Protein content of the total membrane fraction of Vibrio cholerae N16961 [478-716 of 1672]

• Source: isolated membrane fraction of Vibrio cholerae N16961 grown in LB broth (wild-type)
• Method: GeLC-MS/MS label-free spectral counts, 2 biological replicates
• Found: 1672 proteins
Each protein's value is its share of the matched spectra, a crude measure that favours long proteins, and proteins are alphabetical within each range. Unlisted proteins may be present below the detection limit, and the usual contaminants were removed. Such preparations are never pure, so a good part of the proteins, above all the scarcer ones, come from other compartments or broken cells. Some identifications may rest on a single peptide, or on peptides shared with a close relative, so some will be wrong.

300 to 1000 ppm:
gene	description
alaS	Alanine--tRNA ligase
blc	Outer membrane lipoprotein Blc
der	GTPase Der
epsE	Type II secretion system ATPase E
fabZ	3-hydroxyacyl-[acyl-carrier-protein] dehydratase FabZ
fbpC	Fe(3+) ions import ATP-binding protein FbpC
fumC	Fumarate hydratase class II
rpsL	Small ribosomal subunit protein uS12
rpsT	Small ribosomal subunit protein bS20
VC_0223	ADP-heptose--LPS heptosyltransferase II, putative
VC_0249	RfbL protein
VC_0259	Lipopolysaccharide biosynthesis protein RfbV
VC_0365	Bacterioferritin
VC_0398	MSHA biogenesis protein MshH
VC_0414	DUF6701 domain-containing protein
VC_0892	Chemotaxis protein PomA
VC_1266	Peptidase_M75 domain-containing protein
VC_1289	Methyl-accepting chemotaxis protein
VC_1718	DUF218 domain-containing protein
VC_1896	Lipoprotein
VC_2038	Phosphorelay protein LuxU
VC_2133	Flagellar M-ring protein
VC_2212	Fe3+-citrate ABC transporter substrate-binding protein
VC_2684	Bifunctional aspartokinase/homoserine dehydrogenase
VC_A0051	ATP-dependent transcriptional regulator
VC_A0175	MoxR-related protein
VC_A0511	Anaerobic ribonucleoside-triphosphate reductase
VC_A0568	Conjugal transfer protein TraF
VC_A0987	Phosphoenolpyruvate synthase
VC_A1054	NAD(P)-bd_dom domain-containing protein
VC_A1067	Aldehyde dehydrogenase
VC_A1071	Sodium/proline symporter

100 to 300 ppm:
gene name	name
ackA1	Acetate kinase 1
adk	Adenylate kinase
argD	Acetylornithine aminotransferase
bipA	50S ribosomal subunit assembly factor BipA
bsrV	Broad specificity amino-acid racemase
corC	Magnesium and cobalt efflux protein CorC
deoD1	Purine nucleoside phosphorylase DeoD-type 1
deoD2	Purine nucleoside phosphorylase DeoD-type 2
djlA	Co-chaperone protein DjlA
dsbA	Thiol:disulfide interchange protein DsbA
dsbD	Thiol:disulfide interchange protein DsbD
engB	Probable GTP-binding protein EngB
epsL	Type II secretion system protein L
epsM	Type II secretion system protein M
fabG	3-oxoacyl-[acyl-carrier-protein] reductase FabG
fadA	3-ketoacyl-CoA thiolase
fadR	Fatty acid metabolism regulator protein
flaE	Flagellin E
flgI	Flagellar P-ring protein
fliD	Flagellar hook-associated protein 2
fliS	Flagellar secretion chaperone FliS
ftsA	Cell division protein FtsA
ftsE	Cell division ATP-binding protein FtsE
fur	Ferric uptake regulation protein
glmS	Glutamine--fructose-6-phosphate aminotransferase [isomerizing]
glyA2	Serine hydroxymethyltransferase 2
glyQ	Glycine--tRNA ligase alpha subunit
hemG	Protoporphyrinogen IX dehydrogenase [quinone]
htpX	Protease HtpX
hupA	DNA-binding protein HU-alpha
hupB	DNA-binding protein HU-beta
hutU	Urocanate hydratase
ihfA	Integration host factor subunit alpha
ihfB	Integration host factor subunit beta
lolB	Outer-membrane lipoprotein LolB
lptC	Lipopolysaccharide export system protein LptC
lpxL	Lipid A biosynthesis lauroyltransferase
lpxM	Lipid A biosynthesis myristoyltransferase
luxO	Regulatory protein LuxO
luxQ	Autoinducer 2 sensor kinase/phosphatase LuxQ
malF	Maltose/maltodextrin transport system permease protein MalF
matP	Macrodomain Ter protein
mltF	Membrane-bound lytic murein transglycosylase F
mnmE	tRNA modification GTPase MnmE
nadB	L-aspartate oxidase
napA	Periplasmic nitrate reductase
ndk	Nucleoside diphosphate kinase
nqrB	Na(+)-translocating NADH-quinone reductase subunit B
nqrD	Na(+)-translocating NADH-quinone reductase subunit D
nrdR	Transcriptional repressor NrdR
ntrC	DNA-binding transcriptional regulator NtrC
opgH	Glucans biosynthesis glucosyltransferase H
pfkA	ATP-dependent 6-phosphofructokinase
pgi	Glucose-6-phosphate isomerase
pgk	Phosphoglycerate kinase
ppa	Inorganic pyrophosphatase
rfbA	Putative mannose-1-phosphate guanylyltransferase
rlmL	Ribosomal RNA large subunit methyltransferase K/L
rlpA	Endolytic peptidoglycan transglycosylase RlpA
rnfC	Ion-translocating oxidoreductase complex subunit C
rnfG	Ion-translocating oxidoreductase complex subunit G
rplD	Large ribosomal subunit protein uL4
rplL	Large ribosomal subunit protein bL12
rplY	Large ribosomal subunit protein bL25
rpsO	Small ribosomal subunit protein uS15
rpsU	Small ribosomal subunit protein bS21
ssb	Single-stranded DNA-binding protein
sstT	Serine/threonine transporter SstT
tal	Transaldolase
tolQ	Tol-Pal system protein TolQ
topA	DNA topoisomerase 1
toxR	Cholera toxin transcriptional activator
toxS	Transmembrane regulatory protein ToxS
tyrS1	Tyrosine--tRNA ligase 1
ubiB	Probable protein kinase UbiB
ubiD	3-octaprenyl-4-hydroxybenzoate carboxy-lyase
ubiE	Ubiquinone/menaquinone biosynthesis C-methyltransferase UbiE
ubiK	Ubiquinone biosynthesis accessory factor UbiK
upp	Uracil phosphoribosyltransferase
VC_0043	Trk system potassium uptake protein TrkA
VC_0076	Universal stress protein
VC_0142	DUF4145 domain-containing protein
VC_0149	Cell division protein FtsX
VC_0152	Transcriptional regulator, TetR family
VC_0174	SPOR domain-containing protein
VC_0235	Lipopolysaccharide biosynthesis protein, putative
VC_0236	ADP-heptose--LPS heptosyltransferase II
VC_0238	Transferase, hexapeptide repeat family
VC_0265	Mechanosensing system component YbdG
VC_0371	Replicative DNA helicase
VC_0377	CheX domain-containing protein
VC_0381	Uncharacterized protein
VC_0392	Aminotransferase, class V
VC_0400	MSHA biogenesis protein MshJ
VC_0408	MSHA pilin protein MshB
VC_0428	Universal stress protein
VC_0459	YggT family protein
VC_0512	Methyl-accepting chemotaxis protein
VC_0576	Stringent starvation protein A
VC_0608	Iron(III) ABC transporter, periplasmic iron-compound-binding protein
VC_0620	Peptide ABC transporter, periplasmic peptide-binding protein
VC_0648	Lipoprotein NlpI
VC_0700	Soluble lytic murein transglycosylase
VC_0706	Sigma-54 modulation protein, putative
VC_0728	PPK2 domain-containing protein
VC_0863	Aminobenzoyl-glutamate transport protein
VC_0880	Efflux pump component MtrF
VC_0900	GGDEF family protein
VC_0901	TPR-repeat-containing protein
VC_0913	HlyD_D23 domain-containing protein
VC_0957	Zinc ribbon-containing protein
VC_0961	PhoH family protein
VC_0965	Phosphoenolpyruvate-protein phosphotransferase
VC_1044	DUF3379 domain-containing protein
VC_1059	Oxidoreductase, short-chain dehydrogenase/reductase family
VC_1060	SohB protein, peptidase U7 family
VC_1083	CheC domain-containing protein
VC_1087	Response regulator
VC_1092	Oligopeptide ABC transporter, permease protein
VC_1125	Lipoprotein
VC_1147	Iron-containing alcohol dehydrogenase
VC_1197	Chemotaxis protein CheX
VC_1207	DUF3187 family protein
VC_1249	Glycine cleavage system transcriptional repressor
VC_1325	Autoinducer 2-binding periplasmic protein LuxP
VC_1345	Putative dioxygenase VC_1345
VC_1376	GGDEF family protein
VC_1413	Methyl-accepting chemotaxis protein
VC_1423	Chromosome segregation ATPase
VC_1427	Spermidine/putrescine ABC transporter, permease protein
VC_1548	TonB system biopolymer transport component
VC_1600	DUF2726 domain-containing protein
VC_1655	Magnesium transporter MgtE
VC_1674	Periplasmic linker protein, putative
VC_1678	Phage shock protein A
VC_1684	Peptide ABC transporter, ATP-binding protein
VC_1755	ABC_trans_aux domain-containing protein
VC_1803	HTH cro/C1-type domain-containing protein
VC_1843	Cytochrome d ubiquinol oxidase, subunit II
VC_1849	Peptidyl-prolyl cis-trans isomerase
VC_1864	Amino acid ABC transporter, ATP-binding protein
VC_1956	Lytic murein transglycosylase, putative
VC_1997	Lipoprotein
VC_2011	Outer membrane protein beta-barrel domain-containing protein
VC_2064	Protein phosphatase CheZ
VC_2068	Flagella-associated GTP-binding protein
VC_2080	Transcriptional regulator, AraC/XylS family
VC_2090	Succinate dehydrogenase hydrophobic membrane anchor subunit
VC_2095	Phosphoglucomutase (alpha-D-glucose-1,6-bisphosphate-dependent)
VC_2136	Histidine kinase
VC_2206	Lipoprotein
VC_2207	FlgO domain-containing protein
VC_2270	Riboflavin synthase, alpha subunit
VC_2340	HD-GYP domain-containing protein
VC_2344	PilZ domain-containing protein
VC_2345	Phosphoserine phosphatase
VC_2346	Smp protein, putative
VC_2356	Sodium/alanine symporter
VC_2417	Single-stranded-DNA-specific exonuclease RecJ
VC_2453	Phosphorelay protein LuxU
VC_2456	Porin domain-containing protein
VC_2497	Uncharacterized protein
VC_2507	PINc domain-containing protein
VC_2548	Autotransporter assembly factor TamA
VC_2613	Phosphoribulokinase
VC_2676	Cell division protein FtsN, putative
VC_2685	Methylenetetrahydrofolate reductase
VC_2704	DUF4212 domain-containing protein
VC_2740	N-acetyltransferase domain-containing protein
VC_2750	GGDEF family protein
VC_2773	ParA family protein
VC_A0008	Methyl-accepting chemotaxis protein
VC_A0034	HDOD domain-containing protein
VC_A0038	Sco1-related protein
VC_A0048	GTPase
VC_A0064	TonB system receptor, putative
VC_A0101	EAL domain-containing protein
VC_A0169	BatD protein
VC_A0210	3'3'-cGAMP-specific phosphodiesterase 2
VC_A0230	Iron(III) ABC transporter, ATP-binding protein
VC_A0249	Cytochrome b561, putative
VC_A0271	HTH cro/C1-type domain-containing protein
VC_A0308	Deoxyguanosinetriphosphate triphosphohydrolase-like protein 2
VC_A0514	Zn_protease domain-containing protein
VC_A0528	Ribosome biogenesis GTPase A
VC_A0544	OLD protein-like TOPRIM domain-containing protein
VC_A0557	GGDEF family protein
VC_A0588	Peptide ABC transporter, ATP-binding protein, putative
VC_A0639	AcrA/AcrE family protein
VC_A0686	Iron(III) ABC transporter, permease protein
VC_A0749	Anaerobic glycerol-3-phosphate dehydrogenase, subunit C
VC_A0760	Arginine ABC transporter, ATP-binding protein
VC_A0763	AAA domain-containing protein
VC_A0800	CreA protein
VC_A0803	Serine protease, putative
VC_A0814	Agmatinase
VC_A0917	Transcriptional regulator, TetR family
VC_A0945	Maltodextrin-binding protein
VC_A0954	Chemotaxis protein CheV, putative
VC_A0997	DUF445 domain-containing protein
VC_A1016	Lipoprotein
VC_A1023	Flavohemoglobin expression-modulating QEGLA motif protein
VC_A1029	Glycogen operon protein GlgX
VC_A1041	Phosphomannomutase, putative
VC_A1072	Delta 1-pyrroline-5-carboxylate dehydrogenase domain protein
VC_A1088	Methyl-accepting chemotaxis protein
VC_A1092	Methyl-accepting chemotaxis protein